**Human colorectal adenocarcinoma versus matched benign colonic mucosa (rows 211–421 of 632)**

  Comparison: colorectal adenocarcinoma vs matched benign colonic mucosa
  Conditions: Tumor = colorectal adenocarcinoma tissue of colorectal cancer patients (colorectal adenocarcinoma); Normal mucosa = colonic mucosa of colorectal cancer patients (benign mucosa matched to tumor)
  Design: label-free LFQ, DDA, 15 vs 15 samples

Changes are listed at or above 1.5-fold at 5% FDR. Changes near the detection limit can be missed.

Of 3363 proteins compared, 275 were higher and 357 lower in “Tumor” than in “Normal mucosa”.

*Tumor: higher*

| Symbol | Description | Factor | Replicates agreeing | q |
| --- | --- | --- | --- | --- |
| YARS1 | Tyrosine--tRNA ligase, cytoplasmic | 2× | 15/15 | 0.002 |
| HMOX2 | Heme oxygenase 2 | 2× | 11/13 | 0.003 |
| PRPF6 | Pre-mRNA-processing factor 6 | 2× | 8/9 | 0.004 |
| ANXA3 | Annexin A3 | 2× | 12/15 | 0.009 |
| LMO7 | LIM domain only protein 7 | 2× | 9/12 | 0.04 |
| PIGS | GPI-anchor transamidase component PIGS | 2× | 3/3 | 0.05 |
| VCAN | Versican core protein | 2× | 13/14 | 0.006 |
| PCNA | Proliferating cell nuclear antigen | 2× | 12/14 | 0.004 |
| SNRPB/SNRPN | Small nuclear ribonucleoprotein-associated proteins B and B' | 2× | 13/14 | 0.0007 |
| PRKDC | DNA-dependent protein kinase catalytic subunit | 2× | 15/15 | 0.005 |
| S100A11 | Protein S100-A11 | 2× | 15/15 | 0.0007 |
| MACF1 | Microtubule actin crosslinking factor 1 | 2× | 12/13 | 0.003 |
| ABCB7 | Iron-sulfur clusters transporter ABCB7, mitochondrial | 1.9× | 3/3 | 0.04 |
| ATXN2L | Ataxin-2-like protein | 1.9× | 9/11 | 0.006 |
| UBLCP1 | Ubiquitin-like domain-containing CTD phosphatase 1 | 1.9× | 6/7 | 0.03 |
| WDR36 | WD repeat-containing protein 36 | 1.9× | 5/6 | 0.04 |
| TIA1 | Cytotoxic granule associated RNA binding protein TIA1 | 1.9× | 9/11 | 0.03 |
| THOP1 | Thimet oligopeptidase | 1.9× | 13/15 | 0.002 |
| FERMT1 | Fermitin family homolog 1 | 1.9× | 8/9 | 0.02 |
| NSUN2 | RNA cytosine C(5)-methyltransferase NSUN2 | 1.9× | 10/11 | 0.002 |
| NSDHL | Sterol-4-alpha-carboxylate 3-dehydrogenase, decarboxylating | 1.9× | 7/8 | 0.02 |
| PTBP3 | Polypyrimidine tract-binding protein 3 | 1.9× | 9/11 | 0.05 |
| PAFAH1B3 | Platelet-activating factor acetylhydrolase IB subunit alpha1 | 1.9× | 13/15 | 0.001 |
| SF3B6 | Splicing factor 3B subunit 6 | 1.9× | 7/7 | 0.004 |
| HACD3 | Very-long-chain (3R)-3-hydroxyacyl-CoA dehydratase 3 | 1.9× | 14/14 | 0.002 |
| GCA | Grancalcin | 1.9× | 11/11 | 0.008 |
| CAPG | Capping actin protein, gelsolin like | 1.9× | 14/15 | 0.01 |
| FBL | rRNA 2'-O-methyltransferase fibrillarin | 1.9× | 11/14 | 0.02 |
| TMPO | Lamina-associated polypeptide 2, isoform alpha | 1.9× | 13/15 | 0.003 |
| FHL2 | Four and a half LIM domains protein 2 | 1.9× | 13/15 | 0.005 |
| CD55 | Complement decay-accelerating factor | 1.9× | 6/6 | 0.03 |
| DHX15 | ATP-dependent RNA helicase DHX15 | 1.9× | 13/13 | 0.03 |
| G3BP1 | Ras GTPase-activating protein-binding protein 1 | 1.8× | 13/15 | 0.006 |
| ARHGDIB | Rho GDP-dissociation inhibitor 2 | 1.8× | 13/15 | 0.01 |
| NT5C2 | Cytosolic purine 5'-nucleotidase | 1.8× | 10/10 | 0.01 |
| CHORDC1 | Cysteine and histidine-rich domain-containing protein 1 | 1.8× | 9/12 | 0.02 |
| DIAPH1 | Protein diaphanous homolog 1 | 1.8× | 9/11 | 0.006 |
| DKC1 | H/ACA ribonucleoprotein complex subunit DKC1 | 1.8× | 12/12 | 0.001 |
| TRIM28 | Transcription intermediary factor 1-beta | 1.8× | 14/15 | 0.004 |
| IFI16 |  | 1.8× | 9/11 | 0.04 |
| CPSF3 | Cleavage and polyadenylation specificity factor subunit 3 | 1.8× | 6/7 | 0.03 |
| RPS15A | Small ribosomal subunit protein uS8 | 1.8× | 14/15 | 0.001 |
| SQSTM1 | Sequestosome-1 | 1.8× | 7/8 | 0.04 |
| RRP12 | RRP12-like protein | 1.8× | 8/8 | 0.003 |
| NCBP1 | Nuclear cap-binding protein subunit 1 | 1.8× | 7/8 | 0.04 |
| RCC2 | Protein RCC2 | 1.8× | 12/12 | 0.04 |
| STAT2 | Signal transducer and activator of transcription | 1.8× | 7/8 | 0.02 |
| SF3B1 | Splicing factor 3B subunit 1 | 1.8× | 15/15 | 0.005 |
| PPA1 | Inorganic pyrophosphatase | 1.8× | 14/15 | 0.0003 |
| GTF2I | General transcription factor II-I | 1.8× | 12/14 | 0.02 |
| CYBB | NADPH oxidase 2 | 1.8× | 9/10 | 0.04 |
| RPS2 | Small ribosomal subunit protein uS5 | 1.8× | 15/15 | 0.0007 |
| TOP1 | DNA topoisomerase 1 | 1.8× | 11/13 | 0.01 |
| RPS29 | Small ribosomal subunit protein uS14 | 1.8× | 13/14 | 0.001 |
| APMAP | Adipocyte plasma membrane-associated protein | 1.8× | 10/14 | 0.02 |
| PLBD1 | Phospholipase B-like 1 | 1.8× | 9/10 | 0.02 |
| LAMP1 | Lysosome-associated membrane glycoprotein 1 | 1.7× | 12/15 | 0.003 |
| TAPBP | Tapasin | 1.7× | 7/10 | 0.03 |
| PPME1 | Protein phosphatase methylesterase 1 | 1.7× | 13/15 | 0.003 |
| CYRIB | CYFIP-related Rac1 interactor B | 1.7× | 15/15 | 0.0003 |
| FEN1 | Flap endonuclease 1 | 1.7× | 10/11 | 0.01 |
| CYP2S1 | Cytochrome P450 2S1 | 1.7× | 7/8 | 0.03 |
| ARHGAP4 | Rho GTPase-activating protein 4 | 1.7× | 7/10 | 0.05 |
| THOC2 | THO complex subunit 2 | 1.7× | 5/6 | 0.04 |
| SGPL1 | Sphingosine-1-phosphate lyase 1 | 1.7× | 9/9 | 0.004 |
| SMCHD1 | Structural maintenance of chromosomes flexible hinge domain-containing protein 1 | 1.7× | 6/7 | 0.04 |
| CAPRIN1 | Caprin-1 | 1.7× | 12/14 | 0.01 |
| EEF1E1 | Eukaryotic translation elongation factor 1 epsilon-1 | 1.7× | 9/10 | 0.007 |
| SNRPA1 | U2 small nuclear ribonucleoprotein A' | 1.7× | 12/12 | 0.001 |
| DDX39A | ATP-dependent RNA helicase DDX39A | 1.7× | 7/10 | 0.04 |
| COPG2 | Coatomer subunit gamma-2 | 1.7× | 8/8 | 0.007 |
| SURF4 | Surfeit locus protein 4 | 1.7× | 13/15 | 0.004 |
| NUP160 | Nuclear pore complex protein Nup160 | 1.7× | 8/9 | 0.02 |
| EIF2S2 | Eukaryotic translation initiation factor 2 subunit 2 | 1.7× | 14/14 | 0.0007 |
| TOMM40 | Mitochondrial import receptor subunit TOM40 homolog | 1.7× | 10/11 | 0.006 |
| RCN2 | Reticulocalbin-2 | 1.7× | 12/14 | 0.007 |
| NUP153 | Nuclear pore complex protein Nup153 | 1.7× | 8/8 | 0.01 |
| NPM1 | Nucleophosmin | 1.7× | 15/15 | 0.0004 |
| G6PD | Glucose-6-phosphate 1-dehydrogenase | 1.7× | 15/15 | 0.0007 |
| GART | Trifunctional purine biosynthetic protein adenosine-3 | 1.7× | 14/15 | 0.002 |
| PGD | 6-phosphogluconate dehydrogenase, decarboxylating | 1.7× | 15/15 | 0.0008 |
| DNAJA1 | DnaJ homolog subfamily A member 1 | 1.7× | 14/15 | 0.002 |
| LDHA | L-lactate dehydrogenase A chain | 1.7× | 13/15 | 0.003 |
| SNRNP200 | U5 small nuclear ribonucleoprotein 200 kDa helicase | 1.7× | 13/15 | 0.01 |
| NUP133 | Nuclear pore complex protein Nup133 | 1.7× | 10/10 | 0.01 |
| NUP93 | Nuclear pore complex protein Nup93 | 1.7× | 13/15 | 0.002 |
| FN1 | Fibronectin | 1.7× | 13/15 | 0.007 |
| EFTUD2 | 116 kDa U5 small nuclear ribonucleoprotein component | 1.7× | 14/15 | 0.01 |
| HNRNPA0 | Heterogeneous nuclear ribonucleoprotein A0 | 1.7× | 14/15 | 0.003 |
| ACLY | ATP-citrate synthase | 1.7× | 15/15 | 0.003 |
| NOP56 | Nucleolar protein 56 | 1.7× | 12/12 | 0.004 |
| POLR1C | DNA-directed RNA polymerases I and III subunit RPAC1 | 1.7× | 7/8 | 0.02 |
| SFXN3 | Sideroflexin-3 | 1.7× | 12/15 | 0.02 |
| COLGALT1 | Procollagen galactosyltransferase 1 | 1.7× | 9/10 | 0.008 |
| GARS1 | Glycine--tRNA ligase | 1.7× | 14/15 | 0.0008 |
| CORO1A | Coronin-1A | 1.7× | 12/15 | 0.02 |
| HNRNPLL | Heterogeneous nuclear ribonucleoprotein L-like | 1.7× | 9/10 | 0.01 |
| SRPRA | Signal recognition particle receptor subunit alpha | 1.6× | 8/9 | 0.03 |
| CYB5B | Cytochrome b5 type B | 1.6× | 13/14 | 0.008 |
| RANGAP1 | Ran GTPase-activating protein 1 | 1.6× | 12/15 | 0.01 |
| EIF3M | Eukaryotic translation initiation factor 3 subunit M | 1.6× | 11/15 | 0.02 |
| TIMM50 | Mitochondrial import inner membrane translocase subunit TIM50 | 1.6× | 8/9 | 0.03 |
| ICAM1 | Intercellular adhesion molecule 1 | 1.6× | 9/11 | 0.02 |
| FXR1 | RNA-binding protein FXR1 | 1.6× | 12/13 | 0.008 |
| NMT1 | Glycylpeptide N-tetradecanoyltransferase 1 | 1.6× | 8/11 | 0.04 |
| PLS3 | Plastin-3 | 1.6× | 14/15 | 0.003 |

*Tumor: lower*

| Gene | Protein name | Factor | Replicates agreeing | q |
| --- | --- | --- | --- | --- |
| GPD1L | Glycerol-3-phosphate dehydrogenase 1-like protein | 2.4× | 13/15 | 0.001 |
| EPB41 | Protein 4.1 | 2.4× | 9/9 | 0.004 |
| RBM47 | RNA-binding protein 47 | 2.4× | 10/11 | 0.006 |
| MYLK | Myosin light chain kinase, smooth muscle | 2.4× | 13/15 | 0.02 |
| APPL2 | DCC-interacting protein 13-beta | 2.4× | 7/9 | 0.02 |
| ACAT1 | Acetyl-CoA acetyltransferase, mitochondrial | 2.4× | 15/15 | 0.0002 |
| IGFBP2 | Insulin-like growth factor-binding protein 2 | 2.4× | 6/8 | 0.03 |
| ALB | Albumin | 2.4× | 15/15 | 3e-05 |
| TPSAB1/TPSB2 | Tryptase alpha/beta-1 | 2.3× | 9/12 | 0.03 |
| LRRC1 | Leucine-rich repeat-containing protein 1 | 2.3× | 8/8 | 0.008 |
| GSTM3 | Glutathione S-transferase Mu 3 | 2.3× | 13/15 | 0.008 |
| TINAGL1 | Tubulointerstitial nephritis antigen-like | 2.3× | 13/15 | 0.002 |
| DAG1 | Dystroglycan 1 | 2.3× | 11/13 | 0.01 |
| ACADS | Short-chain specific acyl-CoA dehydrogenase, mitochondrial | 2.3× | 11/13 | 0.02 |
| MYO1D | Unconventional myosin-Id | 2.2× | 9/11 | 0.004 |
| VILL | Villin-like protein | 2.2× | 8/9 | 0.04 |
| ALDH6A1 | Methylmalonate-semialdehyde/malonate-semialdehyde dehydrogenase [acylating], mitochondrial | 2.2× | 13/15 | 0.004 |
| MCAM | Cell surface glycoprotein MUC18 | 2.2× | 11/15 | 0.04 |
| ACOT2 | Acyl-coenzyme A thioesterase 2, mitochondrial | 2.2× | 12/15 | 0.02 |
| HAAO | 3-hydroxyanthranilate 3,4-dioxygenase | 2.2× | 8/8 | 0.004 |
| PLS1 | Plastin-1 | 2.2× | 10/11 | 0.006 |
| AHSG | Alpha-2-HS-glycoprotein | 2.2× | 15/15 | 3e-05 |
| SERPINA1 | Serpin family A member 1 | 2.2× | 15/15 | 9e-05 |
| HIGD1A | HIG1 domain family member 1A, mitochondrial | 2.2× | 12/12 | 0.0004 |
| S6BGD6 | IgG L chain | 2.1× | 15/15 | 0.0002 |
| STAB1 | Stabilin-1 | 2.1× | 10/10 | 0.003 |
| ACO2 | Aconitate hydratase, mitochondrial | 2.1× | 14/15 | 0.0007 |
| TOM1L2 | TOM1-like protein 2 | 2.1× | 12/14 | 0.004 |
| A2M | Alpha-2-macroglobulin | 2.1× | 15/15 | 6e-05 |
| SUCLG2 | Succinate--CoA ligase [GDP-forming] subunit beta, mitochondrial | 2.1× | 13/15 | 0.003 |
| HBG1 | Hemoglobin subunit gamma-1 | 2.1× | 12/14 | 0.004 |
| ACOT11 | Acyl-coenzyme A thioesterase 11 | 2.1× | 7/8 | 0.03 |
| GIPC1 | PDZ domain-containing protein GIPC1 | 2.1× | 8/8 | 0.01 |
| COL6A1 | Collagen alpha-1(VI) chain | 2.1× | 12/15 | 0.003 |
| LIPA | Lysosomal acid lipase/cholesteryl ester hydrolase | 2× | 8/9 | 0.006 |
| TF | Transferrin, isoform CRA_c | 2× | 15/15 | 7e-05 |
| CRIP1 | Cysteine-rich protein 1 | 2× | 11/15 | 0.03 |
| NDUFS8 | NADH dehydrogenase [ubiquinone] iron-sulfur protein 8, mitochondrial | 2× | 12/14 | 0.002 |
| HBB | Hemoglobin subunit beta | 2× | 13/15 | 0.003 |
| CPA3 | Mast cell carboxypeptidase A | 2× | 11/12 | 0.02 |
| BLVRB | Flavin reductase (NADPH) | 2× | 14/15 | 0.0005 |
| PTGFRN | Prostaglandin F2 receptor negative regulator | 2× | 11/13 | 0.008 |
| CMA1 | Chymase | 2× | 10/11 | 0.02 |
| HBD | Hemoglobin subunit delta | 2× | 13/15 | 0.005 |
| BPGM | Bisphosphoglycerate mutase | 2× | 12/14 | 0.003 |
| APOA2 | Apolipoprotein A-II | 2× | 15/15 | 9e-05 |
| CPQ | Carboxypeptidase Q | 2× | 10/11 | 0.003 |
| COL6A2 | Collagen alpha-2(VI) chain | 2× | 13/15 | 0.002 |
| CNN1 | Calponin-1 | 2× | 13/15 | 0.02 |
| HPR | Haptoglobin-related protein | 2× | 9/10 | 0.003 |
| Q8TCD0 | Ig-like domain-containing protein | 2× | 6/6 | 0.02 |
| MYO1C | Unconventional myosin-Ic | 2× | 14/15 | 0.004 |
| TLN2 | Talin-2 | 2× | 13/14 | 0.002 |
| ACTA2 | Actin, aortic smooth muscle | 2× | 10/14 | 0.04 |
| NDUFS1 | NADH-ubiquinone oxidoreductase 75 kDa subunit, mitochondrial | 1.9× | 14/15 | 0.0007 |
| HBA1 | Hemoglobin subunit alpha | 1.9× | 13/15 | 0.003 |
| GNA11 | Guanine nucleotide-binding protein subunit alpha-11 | 1.9× | 15/15 | 0.0002 |
| NDUFA5 | NADH dehydrogenase [ubiquinone] 1 alpha subcomplex subunit 5 | 1.9× | 14/15 | 0.002 |
| CRIP2 | Cysteine-rich protein 2 | 1.9× | 14/15 | 0.003 |
| LGMN | Legumain | 1.9× | 14/15 | 0.006 |
| COQ9 | Ubiquinone biosynthesis protein COQ9, mitochondrial | 1.9× | 14/15 | 0.002 |
| ENDOD1 | Endonuclease domain-containing 1 protein | 1.9× | 6/7 | 0.02 |
| A1BG | Alpha-1B-glycoprotein | 1.9× | 15/15 | 0.0001 |
| EPCAM | Epithelial cell adhesion molecule | 1.9× | 10/11 | 0.01 |
| IGHM | Immunoglobulin heavy constant mu | 1.9× | 14/15 | 0.001 |
| DKFZp686E23209 | Ig-like domain-containing protein | 1.9× | 15/15 | 0.0002 |
| SDR39U1 | Epimerase family protein SDR39U1 | 1.9× | 8/9 | 0.03 |
| LLGL2 | LLGL scribble cell polarity complex component 2 | 1.9× | 8/11 | 0.04 |
| AKAP1 | A-kinase anchor protein 1, mitochondrial | 1.9× | 11/14 | 0.02 |
| NDUFB8 | NADH dehydrogenase [ubiquinone] 1 beta subcomplex subunit 8, mitochondrial | 1.9× | 12/12 | 0.002 |
| DKFZp686G11190 | Uncharacterized protein DKFZp686G11190 | 1.9× | 9/10 | 0.003 |
| IGK@ | IGK@ protein | 1.9× | 15/15 | 0.0001 |
| OXCT1 | Succinyl-CoA:3-ketoacid coenzyme A transferase 1, mitochondrial | 1.9× | 14/15 | 0.0009 |
| HP | Haptoglobin | 1.9× | 15/15 | 0.0003 |
| Q6P5S3 | Ig-like domain-containing protein | 1.9× | 12/12 | 0.0007 |
| NDUFV1 | NADH dehydrogenase [ubiquinone] flavoprotein 1, mitochondrial | 1.9× | 14/15 | 0.0005 |
| NIBAN1 | Protein Niban 1 | 1.9× | 13/15 | 0.008 |
| PACSIN2 | Protein kinase C and casein kinase substrate in neurons protein 2 | 1.9× | 15/15 | 0.0002 |
| ORM2 | Alpha-1-acid glycoprotein 2 | 1.9× | 14/15 | 0.0005 |
| PRDX6 | Peroxiredoxin-6 | 1.9× | 14/15 | 0.0003 |
| TDP2 | Tyrosyl-DNA phosphodiesterase 2 | 1.9× | 6/6 | 0.03 |
| IGHA1 | Immunoglobulin heavy constant alpha 1 | 1.9× | 14/15 | 0.0008 |
| EPHX1 | Epoxide hydrolase 1 | 1.9× | 14/15 | 0.002 |
| PRKAR1A | cAMP-dependent protein kinase type I-alpha regulatory subunit | 1.9× | 14/15 | 0.004 |
| IGL@ | IGL@ protein | 1.9× | 15/15 | 0.0002 |
| GSTT1 | Glutathione S-transferase theta-1 | 1.9× | 12/12 | 0.003 |
| ITGA3 | Integrin alpha-3 | 1.8× | 8/9 | 0.02 |
| PFN2 | Profilin-2 | 1.8× | 13/15 | 0.01 |
| CAMK2D | Calcium/calmodulin-dependent protein kinase type II subunit delta | 1.8× | 14/15 | 0.001 |
| ORM1 | Alpha-1-acid glycoprotein 1 | 1.8× | 14/15 | 0.0007 |
| ALAD | Delta-aminolevulinic acid dehydratase | 1.8× | 14/15 | 0.002 |
| LHPP | Phospholysine phosphohistidine inorganic pyrophosphate phosphatase | 1.8× | 10/14 | 0.02 |
| NDUFS4 | NADH dehydrogenase [ubiquinone] iron-sulfur protein 4, mitochondrial | 1.8× | 14/14 | 0.001 |
| CP | Ceruloplasmin | 1.8× | 14/15 | 0.0005 |
| PRDX2 | Peroxiredoxin-2 | 1.8× | 15/15 | 0.0004 |
| A8K413 | NADH dehydrogenase [ubiquinone] 1 alpha subcomplex subunit 10, mitochondrial | 1.8× | 14/15 | 0.0008 |
| ADH5 | Alcohol dehydrogenase class-3 | 1.8× | 11/15 | 0.008 |
| UTRN | Utrophin | 1.8× | 11/12 | 0.006 |
| P0DOX7 | Immunoglobulin kappa light chain | 1.8× | 14/15 | 0.0003 |
| HPX | Hemopexin | 1.8× | 15/15 | 9e-05 |
| ATP5PF | ATP synthase peripheral stalk subunit F6, mitochondrial | 1.8× | 15/15 | 0.0002 |
| ECH1 | Delta(3,5)-Delta(2,4)-dienoyl-CoA isomerase, mitochondrial | 1.8× | 13/15 | 0.02 |
| COQ6 | Ubiquinone biosynthesis monooxygenase COQ6, mitochondrial | 1.8× | 6/6 | 0.01 |
| KANK2 | KN motif and ankyrin repeat domain-containing protein 2 | 1.8× | 12/13 | 0.03 |
| GLIPR2 | Golgi-associated plant pathogenesis-related protein 1 | 1.8× | 13/15 | 0.003 |